# Homo sapiens SPTA1 – Spectrin alpha chain, erythrocytic 1

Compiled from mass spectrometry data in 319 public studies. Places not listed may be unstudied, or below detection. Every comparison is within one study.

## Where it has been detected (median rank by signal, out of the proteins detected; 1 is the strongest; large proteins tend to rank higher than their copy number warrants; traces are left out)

  cerebral thrombus	no. 3 of 530 (1 study)
  bone marrow reticulocytes	no. 8 of 1700 (1 study)
  reticulocytes	no. 7 of 1200 (1 study)
  infected red blood cells (Plasmodium falciparum with Homo sapiens)	no. 14 of 1900 (1 study)
  red blood cells	no. 8 of 490 (9 studies, middle half 6 to 16)
  lymph node perfusate	no. 16 of 1500 (1 study)
  pleura	no. 42 of 5500 (1 study)
  blood	no. 18 of 950 (3 studies, 17 to 38)
  synovial membrane	no. 55 of 7000 (1 study)
  intervertebral disc	no. 30 of 1400 (1 study)
  mural thrombus	no. 46 of 1700 (1 study)
  intervertebral disc (Homo sapiens with Mycobacterium tuberculosis)	no. 42 of 1400 (1 study)
  thrombus	no. 64 of 1800 (2 studies, 25 to 100)
  temporal artery	no. 110 of 4200 (1 study)
  skull bone marrow	no. 110 of 4300 (1 study)
  jaw bone	no. 27 of 190 (1 study)
  pelvis	no. 150 of 5400 (1 study)
  pelvis bone marrow	no. 180 of 5500 (1 study)
  skull	no. 160 of 4200 (2 studies, 110 to 210)
  sonicate fluid	no. 110 of 1900 (2 studies, 52 to 160)
  vertebra bone marrow	no. 200 of 5400 (1 study)
  vertebra	no. 200 of 5700 (1 study)
  occipital artery	no. 180 of 4200 (1 study)
  nasal mucosa	no. 180 of 4000 (1 study)
  adrenal medulla	no. 140 of 2400 (1 study)
  blood neutrophils	no. 200 of 4000 (3 studies, 130 to 3100)
  leukocytes	no. 95 of 880 (1 study)
  subcutaneous adipose tissue	no. 190 of 3100 (4 studies, 160 to 400)
  SET-2 cells	no. 270 of 5900 (1 study)
  wound fluid	no. 100 of 750 (1 study)
  lung	no. 210 of 3100 (9 studies, middle half 120 to 650)
  skeletal muscle interstitial fluid	no. 75 of 380 (1 study)
  cerebral arteries	no. 85 of 430 (1 study)
  meninges	no. 230 of 2800 (2 studies, 120 to 330)
  sural nerve	no. 130 of 920 (1 study)
  HEL92.1.7 cells	no. 360 of 5800 (1 study)
  breast	no. 250 of 2600 (3 studies, 160 to 860)
  lymph node	no. 240 of 2000 (1 study)
  dermis	no. 220 of 1500 (2 studies, 190 to 240)
  imBMEP-A cells	no. 330 of 3500 (1 study)
  kidney tubulointerstitium	no. 470 of 6800 (1 study)
  type 2 skeletal muscle fibers	no. 280 of 1900 (1 study)
  hematopoietic stem cells	no. 380 of 3500 (1 study)
  vertebral bone	no. 120 of 360 (1 study)
  placental villi (Homo sapiens with Zika virus)	no. 430 of 3200 (1 study)
  placental villi	no. 430 of 3200 (1 study)
  craniopharyngioma	no. 460 of 3600 (1 study)
  visceral adipose tissue	no. 370 of 2300 (3 studies, 180 to 700)
  drain fluid	no. 310 of 1500 (1 study)
  brain capillary	no. 180 of 390 (1 study)
  surgical drain fluid	no. 370 of 1700 (1 study)
  type 1 skeletal muscle fibers	no. 390 of 1900 (1 study)
  Burkitt lymphoma tumor	no. 630 of 4900 (1 study)
  skin	no. 510 of 3200 (10 studies, middle half 130 to 1500)
  thyroid	no. 400 of 1900 (3 studies, 280 to 1300)
  pancreas	no. 770 of 6300 (2 studies, 160 to 1400)
  AsPC-1 cells	no. 800 of 6700 (1 study)
  metastatic tumor	no. 450 of 2100 (1 study)
  peripheral blood AML blasts	no. 750 of 5500 (1 study)
  carotid atherosclerotic plaque	no. 560 of 3000 (2 studies, 91 to 1000)
  lung tumor	no. 790 of 5700 (4 studies, 440 to 2400)
  peripheral nerve	no. 230 of 450 (1 study)
  prostate tumor xenograft	no. 420 of 1500 (1 study)
  abdominal aorta	no. 270 of 600 (1 study)
  anterior lens capsule	no. 810 of 5500 (1 study)
  UT-7 cells	no. 860 of 5900 (1 study)
  metastatic pancreatic ductal adenocarcinoma tumor	no. 970 of 7000 (1 study)
  NALM-6 cells	no. 1100 of 8100 (1 study)
  heart left ventricle	no. 910 of 5500 (3 studies, 370 to 2200)
  kidney stone	no. 250 of 400 (1 study)
  platelets	no. 740 of 3500 (5 studies, 550 to 1800)
  acute myeloid leukemia cells	no. 820 of 4300 (1 study)
  melanoma	no. 990 of 6100 (2 studies, 110 to 1900)
  CA1 region of hippocampus	no. 930 of 5300 (1 study)
  mammary gland	no. 390 of 950 (1 study)
  skeletal muscle fibers	no. 630 of 2400 (3 studies, 430 to 740)
  right atrium	no. 940 of 5200 (2 studies, 750 to 1100)
  left atrium	no. 940 of 5300 (1 study)
  prefrontal cortex	no. 1200 of 8500 (1 study)
  meningioma	no. 520 of 1600 (2 studies, 110 to 940)
  outer annulus fibrosus	no. 520 of 1500 (1 study)
  skeletal muscle	no. 620 of 2100 (14 studies, middle half 380 to 1100)
  nucleus pulposus	no. 400 of 830 (1 study)
  bile	no. 620 of 2000 (2 studies, 520 to 720)
  blood serum	no. 280 of 400 (1 study)
  spleen	no. 790 of 3200 (1 study)
  gingiva	no. 540 of 1400 (1 study)
  aqueous humor	no. 400 of 780 (1 study)
  thyroid gland	no. 920 of 4100 (2 studies, 390 to 1500)
  thoracic aorta	no. 1200 of 6800 (1 study)
  colon	no. 1000 of 4600 (4 studies, 200 to 1400)
  paraganglioma	no. 900 of 3500 (1 study)
  entorhinal cortex	no. 1100 of 4800 (1 study)
  gingival crevicular fluid (Homo sapiens with microbial community)	no. 770 of 2500 (1 study)
  esophagus	no. 1200 of 5800 (3 studies, 710 to 1200)
  uterine fluid	no. 790 of 2400 (1 study)
  hCMEC/D3 cells	no. 930 of 3200 (1 study)
  alveoli	no. 620 of 1400 (1 study)
  colon submucosa/wall	no. 900 of 3000 (1 study)
  adrenal gland	no. 1300 of 6300 (3 studies, 980 to 2800)
  cerebrospinal fluid	no. 540 of 1000 (4 studies, 230 to 670)
  epithelium overlying fibroblastic foci	no. 850 of 2500 (1 study)
  blood plasma	no. 520 of 930 (3 studies, 400 to 790)
  mitral valve	no. 940 of 3000 (1 study)
  head and neck squamous cell carcinoma tumor	no. 1700 of 9200 (1 study)
  cerebellum	no. 1000 of 3300 (3 studies, 940 to 1100)
  peripheral blood leukemia cells	no. 1300 of 5600 (3 studies, 1100 to 1700)
  myocardium	no. 950 of 2800 (1 study)
  medulloblastoma	no. 1600 of 7700 (2 studies)
  medulloblastoma tumor	no. 1600 of 8300 (1 study)
  white matter	no. 1500 of 6900 (1 study)
  bone marrow plasma cells	no. 1300 of 4900 (2 studies, 210 to 2400)
  glioblastoma	no. 840 of 2000 (4 studies, 210 to 1200)
  liver	no. 1300 of 4900 (15 studies, middle half 820 to 2000)
  K562 cells	no. 1400 of 5900 (22 studies, middle half 730 to 1800)
  brain	no. 1400 of 5700 (2 studies, 720 to 2100)
  urinary bladder	no. 1300 of 4600 (1 study)
  muscle-tendon tissue	no. 1100 of 3000 (1 study)
  testis	no. 1500 of 5700 (1 study)
  ileum	no. 1200 of 3500 (1 study)
  pancreatic neuroendocrine neoplasm	no. 1800 of 7000 (1 study)
  placenta	no. 950 of 2000 (2 studies, 730 to 1200)
  colon mucosa	no. 1200 of 3300 (3 studies, 1000 to 2100)
  AML blasts	no. 1600 of 5000 (1 study)
  cartilage chondrocytes	no. 1200 of 3100 (1 study)
  high-grade glioma	no. 1500 of 4600 (1 study)
  bronchoalveolar lavage fluid	no. 1000 of 1800 (3 studies, 600 to 1200)
  left ventricle	no. 1800 of 5600 (4 studies, 960 to 3400)
  SEM cells	no. 2300 of 8100 (1 study)
  tumor	no. 2000 of 6200 (1 study)
  H460 cells	no. 2100 of 6500 (1 study)
  pancreatic tumor	no. 2300 of 8200 (2 studies, 2300 to 2400)
  VL-17A cells	no. 2100 of 6100 (1 study)
  cerebral cortex	no. 2100 of 6200 (2 studies, 1100 to 3100)
  blood platelets	no. 1600 of 3700 (2 studies, 1600 to 1700)
  kidney tubules	no. 1900 of 5000 (1 study)
  MOLM-13 cells	no. 1700 of 3800 (1 study)
  OCI-AML2 cells	no. 1900 of 4400 (1 study)
  seminal vesicle	no. 1200 of 1800 (1 study)
  premotor cortex	no. 1700 of 3700 (1 study)
  urine	no. 1400 of 2300 (1 study)
  hippocampus	no. 1900 of 4200 (3 studies, 830 to 2400)
  intestine	no. 1400 of 2400 (2 studies, 1200 to 1700)
  T cells	no. 1900 of 4000 (1 study)
  small airway	no. 1600 of 2600 (1 study)
  glioblastoma tumor	no. 1700 of 3100 (1 study)
  honeycomb cyst airway	no. 1800 of 3500 (1 study)
  melanoma tumor	no. 1600 of 2700 (1 study)
  aortic valve	no. 2000 of 3800 (1 study)
  olfactory mucosa	no. 1900 of 3300 (1 study)
  anus	no. 1600 of 2600 (1 study)
  soleus muscle	no. 2200 of 4700 (2 studies, 1200 to 3300)
  dorsolateral prefrontal cortex	no. 1800 of 2800 (1 study)
  monocytes	no. 1900 of 3200 (1 study)
  oral squamous cell carcinoma	no. 2300 of 4600 (1 study)
  tonsil	no. 2100 of 3600 (2 studies, 1000 to 3200)
  ovarian carcinoma	no. 2300 of 4400 (1 study)
  right atrial appendage	no. 2400 of 3900 (1 study)
  liver metastasis	no. 3200 of 7000 (1 study)
  SW620 cells	no. 3400 of 7900 (1 study)
  heart	no. 2600 of 4300 (2 studies, 2400 to 2800)
  OCI-AML3 cells	no. 2700 of 4300 (1 study)
  ovarian tumor	no. 3500 of 7300 (3 studies, 3100 to 4400)
  femoral artery	no. 2500 of 3600 (1 study)
  colorectal tumor	no. 3100 of 5100 (4 studies, 1900 to 3900)
  frontal cortex	no. 2900 of 4100 (1 study)
  substantia nigra	no. 3300 of 5200 (1 study)
  iPSC-derived retinal pigment epithelium	no. 4100 of 7600 (1 study)
  perirhinal cortex	no. 3300 of 4900 (1 study)
  granulosa cells	no. 3200 of 4600 (1 study)
  HEL cells	no. 3500 of 5500 (1 study)
  K029A cells	no. 3900 of 6300 (1 study)
  T-REx-293 cells	no. 5400 of 8900 (1 study)
  CD34+ hematopoietic stem/progenitor cells	no. 4800 of 7000 (1 study)
  mobilized peripheral blood CD34+ cells	no. 5500 of 8300 (1 study)

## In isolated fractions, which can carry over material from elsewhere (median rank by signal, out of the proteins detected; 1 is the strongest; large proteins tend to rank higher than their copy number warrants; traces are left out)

  red blood cells, membranes	no. 4 of 770 (2 studies, 1 to 7)
  hemodialysis filter membrane eluate, eluate	no. 6 of 1000 (1 study)
  red blood cells, membrane vesicles	no. 6 of 410 (1 study)
  cerebral cortex, microvessels	no. 57 of 6100 (1 study)
  metastatic melanoma tissue, extracellular vesicles	no. 63 of 6000 (1 study)
  breast adipose tissue, extracellular vesicles	no. 56 of 2300 (1 study)
  adipocytes, extracellular vesicles	no. 54 of 920 (1 study)
  K562 cells, lysosomal insoluble fraction	no. 110 of 3600 (1 study)
  carotid atherosclerotic plaque, extracellular vesicles	no. 64 of 900 (1 study)
  aortic valve, extracellular vesicles	no. 65 of 900 (1 study)
  K562 cells, NP-40-soluble fraction	no. 160 of 5400 (1 study)
  placenta, extracellular matrix	no. 83 of 1100 (1 study)
  aorta, anion exchange early peak	no. 100 of 1200 (1 study)
  stromal vascular fraction, extracellular vesicles	no. 60 of 390 (1 study)
  bone marrow, extracellular vesicles	no. 96 of 950 (1 study)
  aorta, anion exchange late peak	no. 110 of 1200 (1 study)
  skeletal muscle, mitochondria-enriched fraction	no. 110 of 1100 (1 study)
  blood plasma, extracellular vesicles	no. 110 of 820 (6 studies, 23 to 200)
  appendix, lysosome-enriched fraction	no. 180 of 2100 (1 study)
  skin, soluble ECM extract	no. 120 of 700 (1 study)
  neutrophils, neutrophil extracellular traps	no. 120 of 640 (1 study)
  liver, microsomes	no. 300 of 3800 (1 study)
  brain microvessels, microvessels	no. 200 of 1600 (1 study)
  K562 cells, lysosomes	no. 320 of 3700 (1 study)
  blood, depleted of abundant proteins	no. 180 of 1100 (1 study)
  MDA-MB-231 cells, mitochondria	no. 290 of 2100 (1 study)
  aorta, whole extract	no. 230 of 1200 (1 study)
  T47D cells, mitochondria	no. 310 of 2100 (1 study)
  spinal cord, synaptoneurosomes	no. 550 of 5500 (1 study)
  K562 cells, mitochondria	no. 460 of 3100 (1 study)
  ascites, extracellular vesicles	no. 320 of 1500 (1 study)
  circulating angiogenic cells, culture medium	no. 310 of 1100 (1 study)
  MCF-12F cells, mitochondria	no. 440 of 2100 (1 study)
  blood plasma, depleted of abundant proteins	no. 450 of 2200 (2 studies, 230 to 680)
  cerebral cortex, synaptoneurosomes	no. 770 of 5400 (1 study)
  neuroblastoma xenograft, plasma membrane	no. 1100 of 4300 (1 study)
  angular gyrus, sarkosyl-insoluble fraction	no. 1500 of 7500 (1 study)

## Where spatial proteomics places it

  nucleus (UniProt gives cytoplasm and cytoskeleton)	NCI-H727 cells

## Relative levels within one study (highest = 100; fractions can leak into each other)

  SET-2 cells 100, HEL92.1.7 cells 76, UT-7 cells 29, KG-1a cells 1, down to OCI-AML5 cells 1
  COG-LL-402h cells 100, REH cells 85, Kasumi-2 cells 84, COG-LL-355h cells 74, down to CCRF-SB cells 13
  stromal vascular fraction 100, white adipose tissue 93, adipocytes 37
  K562 cells 100
  AsPC-1 cells 100, HPAC cells 10, PANC-1 cells 7, Panc 10.05 cells 7, down to MIA PaCa-2 cells 4
  K562 cells 100, RKO cells 1, LNCaP cells 1, U2OS cells 1, down to HEK293 cells 1
  fractions of blood plasma: extracellular vesicles 100
  red blood cells 100, reticulocytes 48, bone marrow reticulocytes 31
  fractions of aorta: anion exchange early peak 100, anion exchange late peak 55, whole extract 18
  fractions of aorta: anion exchange late peak 100, whole extract 34, heparin cation exchange peak 10

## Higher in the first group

  term vs second trimester gestation — extracellular vesicles isolated from human amniotic fluid — 3.1-fold (n=6)
  0.01% blood spike-in vs no blood — cerebrospinal fluid from human donors — 2.2-fold (n=4)
  0.1% blood spike-in vs no blood — cerebrospinal fluid from human donors — 23-fold (n=4)
  1% blood spike-in vs no blood — cerebrospinal fluid from human donors — 59-fold (n=4)
  late basophilic stage vs proerythroblast/early basophilic stage — FACS-sorted erythroid cells from in vitro differentiation of human CD34+ hematopoietic stem and progenitor cells — 1.5-fold (n=4)
  polychromatophilic stage vs late basophilic stage — FACS-sorted erythroid cells from in vitro differentiation of human CD34+ hematopoietic stem and progenitor cells — 2.1-fold (n=4)
  orthochromatic stage vs polychromatophilic stage — FACS-sorted erythroid cells from in vitro differentiation of human CD34+ hematopoietic stem and progenitor cells — 1.7-fold (n=4)
  14 days on 2D polystyrene vs day 0 — CD34-positive hematopoietic stem cells from mobilized peripheral blood of healthy donors, expanded in vitro — 3.2-fold (n=4)
  14 days on 3D PDMS scaffolds vs day 0 — CD34-positive hematopoietic stem cells from mobilized peripheral blood of healthy donors, expanded in vitro — 3.6-fold (n=4)
  day 11 vs day 7 of culture — human hematopoietic stem cells cultured ex vivo — 2.2-fold (n=4)
  elesclomol with CuCl2 vs vehicle (DMSO) — human HT-1080 fibrosarcoma cells — 3.5-fold (n=3)
  day 7 vs day 0 of differentiation — human imBMEP-A immortalized bone marrow erythroid progenitor cells — 3-fold (n=8)
  aneurysm tissue without thrombus vs control aorta — infrarenal abdominal aorta tissue from human adults — 35-fold (n=5)
  IFN-γ (24 h) vs no IFN-γ, both with PTP4A1 siRNA — human NCI-H1944 lung adenocarcinoma cells — 1.6-fold (n=3)
  IFN-γ (48 h) vs no IFN-γ, both with PTP4A1 siRNA — human NCI-H1944 lung adenocarcinoma cells — 1.9-fold (n=3)
  erythrocytes vs circulating reticulocytes — human erythrocytes isolated from peripheral blood vs human circulating reticulocytes isolated from peripheral blood — 2.1-fold (n=4)
  2 days after wounding vs 1 day after wounding — full-thickness skin biopsies from leg wounds of healthy older adults — 3.7-fold (n=14)
  7 days after wounding vs 1 day after wounding — full-thickness skin biopsies from leg wounds of healthy older adults — 3-fold (n=14)
  periprosthetic joint infection vs non-infectious arthroplasty failure — sonicate fluid from arthroplasty components removed at revision surgery from people — 2.3-fold (n=24)
  postoperative leakage vs no leakage, day 1 after surgery — postoperative abdominal drain fluid from patients after pancreatic surgery — 1.8-fold (n=14)
  reconditioning with whole blood vs decellularized — tissue-engineered human veins — 4-fold (n=15)

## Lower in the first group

  adrenocortical tumour vs normal adrenal tissue — adrenal gland tissue from children — 3.8-fold (n=32)
  bone marrow (immature) reticulocytes vs circulating reticulocytes — human bone marrow reticulocytes vs human circulating reticulocytes isolated from peripheral blood — 1.6-fold (n=4)
  triple-negative breast tumor vs matched adjacent non-tumor tissue — surgically resected breast tissue from patients with triple-negative breast cancer — 15-fold (n=9)
  colon tumour vs non-tumour mucosa — extracellular vesicles isolated from the interstitium of human colon tissue — 3.9-fold (n=10)
  colorectal cancer tumor vs adjacent normal tissue — colon tissue from colorectal cancer patients — 1.6-fold (n=45)
  colorectal adenocarcinoma vs matched benign colonic mucosa — colorectal adenocarcinoma tissue of colorectal cancer patients vs colonic mucosa of colorectal cancer patients — 5.8-fold (n=15)
  day 17 of differentiation vs day 0 — human induced pluripotent stem cells differentiated into keratinocytes in culture — 1.8-fold (n=5)
  PMA vs untreated, in SNORD127-inactivated cells — human K562 cells with SNORD127 gene inactivated — 2.4-fold (n=3)
  PMA vs untreated, in SNORD98-inactivated cells — human K562 cells with SNORD98 gene inactivated — 2.5-fold (n=4)
  PMA vs untreated, in SNORD91A-inactivated cells — human K562 cells with SNORD91A gene inactivated — 2-fold (n=4)
  HSP90beta knockout vs empty vector — human K562 cells — 2.9-fold (n=5)
  ATP6V1E1 knockdown vs non-targeting control — lysosomes isolated by Lyso-IP from human K562 CRISPRi cells (total lysosomal extract) — 2.6-fold (n=3)
  imatinib-resistant ImR vs parental K562, both drug-free — human K562 chronic myeloid leukemia cells and their imatinib-resistant derivative ImR — 1.4-fold (n=4)
  hepatocellular carcinoma tumor vs matched adjacent non-tumor tissue — liver tissue of hepatocellular carcinoma patients — 4.2-fold (n=8)
  lymphocyte-rich hepatocellular carcinoma vs adjacent normal tissue — formalin-fixed paraffin-embedded liver tissue from patients with hepatocellular carcinoma — 1.7-fold (n=13)
  severe alcohol-related hepatitis vs healthy liver — RIPA-soluble protein fraction of human liver tissue — 3.2-fold (n=11)
  severe alcohol-related hepatitis vs healthy liver — RIPA-insoluble protein fraction of human liver tissue — 4.6-fold (n=11)
  lung adenocarcinoma vs matched adjacent normal lung — surgically resected lung tissue from lung adenocarcinoma patients — 2.1-fold (n=22)
  lung tumor vs normal tumor-adjacent tissue — lung tissue of non-small cell lung cancer patients — 4.3-fold (n=25)
  lesional vs normally looking skin of psoriasis patients — skin biopsies of human volunteers and psoriasis patients — 3-fold (n=5)

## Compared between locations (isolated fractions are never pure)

  adipocyte-fraction EVs vs stromal vascular fraction EVs — Homo sapiens extracellular vesicles — 3.8-fold higher (n=11)
  primary adipocytes vs stromal vascular fraction — Homo sapiens — 2.7-fold lower (n=7)
  anion exchange late peak vs protein extract — guanidine-HCl extracts of thoracic aortic aneurysm tissue from patients — 2.8-fold higher (n=3)
  anion exchange early peak vs protein extract — guanidine-HCl extracts of thoracic aortic aneurysm tissue from patients — 5.6-fold higher (n=3)
  anion exchange late peak vs early peak — guanidine-HCl extracts of thoracic aortic aneurysm tissue from patients — 1.9-fold lower (n=3)
  heparin cation exchange peak vs protein extract — guanidine-HCl extracts of thoracic aortic aneurysm tissue from patients — 3.6-fold lower (n=4)
  EV-rich SEC fraction vs bulk protein SEC fraction — Homo sapiens ascites — 84-fold higher (n=12)
  density fraction 4 (endo-lysosomal-enriched EVs) vs fraction 1 (plasma membrane-enriched EVs) — extracellular vesicles isolated by density gradient from postmortem brain tissue of individuals with Alzheimer's disease — 2.3-fold lower (n=8)
  density fraction 7 (mitochondria-enriched EVs) vs fraction 4 (endo-lysosomal-enriched EVs) — extracellular vesicles isolated by density gradient from postmortem brain tissue of individuals with Alzheimer's disease — 2.8-fold lower (n=8)
  artery vs adjacent parenchyma, non-demented control — Homo sapiens — quantified only in Control artery (n=4)
  isolated cerebral vessels vs bulk cortical tissue — cortical brain tissue of healthy adult humans — 7.2-fold higher (n=4)
  cultured fibroblasts vs cultured keratinocytes — Homo sapiens — quantified only in fibroblasts (n=5)
  fibroblastic foci vs IPF alveoli — laser-capture microdissected formalin-fixed lung tissue from humans — 11-fold lower (n=12)
  blood vessels vs alveoli — laser-microdissected formalin-fixed paraffin-embedded lung sections from people with idiopathic pulmonary fibrosis — 2.6-fold lower (n=3)
  red blood cells vs dermal interstitial fluid — Homo sapiens — 5600-fold higher (n=5)
  skull vs vertebra — Homo sapiens — 1.8-fold higher (n=15)
  type 2 vs type 1 fibres, before training — Homo sapiens — 1.5-fold higher (n=4)
  visceral vs subcutaneous adipose tissue — Homo sapiens — 7.1-fold lower (n=32)

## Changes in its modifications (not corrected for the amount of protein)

  S1284 phosphorylation (P02549): orthochromatic stage vs polychromatophilic stage — FACS-sorted erythroid cells from in vitro differentiation of human CD34+ hematopoietic stem and progenitor cells — 3.4-fold higher (n=4)
  S1358 phosphorylation (P02549): orthochromatic stage vs polychromatophilic stage — FACS-sorted erythroid cells from in vitro differentiation of human CD34+ hematopoietic stem and progenitor cells — 6.3-fold higher (n=4)
  S261 phosphorylation (P02549): orthochromatic stage vs polychromatophilic stage — FACS-sorted erythroid cells from in vitro differentiation of human CD34+ hematopoietic stem and progenitor cells — 18-fold higher (n=4)
  S992 phosphorylation (P02549): orthochromatic stage vs polychromatophilic stage — FACS-sorted erythroid cells from in vitro differentiation of human CD34+ hematopoietic stem and progenitor cells — 2-fold higher (n=4)